PPP1R12A, Protein phosphatase 1 regulatory subunit in Macaca fascicularis

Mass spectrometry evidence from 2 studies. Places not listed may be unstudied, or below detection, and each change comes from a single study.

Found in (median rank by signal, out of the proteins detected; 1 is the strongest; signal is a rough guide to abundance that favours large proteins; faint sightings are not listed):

cerebral cortex: rank 1400 of 5300 (1 study)
spinal cord: rank 2200 of 5200 (1 study)

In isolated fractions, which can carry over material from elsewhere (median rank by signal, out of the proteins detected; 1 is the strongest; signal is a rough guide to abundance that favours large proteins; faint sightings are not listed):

cerebral cortex, synaptosomes: rank 1400 of 7900 (1 study)